**Rattus norvegicus Neurogenic locus notch homolog protein 3 (Notch3)**

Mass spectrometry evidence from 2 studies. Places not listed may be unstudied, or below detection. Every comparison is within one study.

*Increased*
neonatal rat ventricular myocytes in culture; Tbx18 transduction vs GFP transduction: 2x (n=5)

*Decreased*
membrane-enriched fraction of rat L6 myoblast cell line differentiated into myotubes; 3 days of differentiation vs undifferentiated myoblasts: 1.5x (n=3)
membrane-enriched fraction of rat L6 myoblast cell line differentiated into myotubes; 7-day myotubes vs undifferentiated myoblasts: 1.3x (n=3)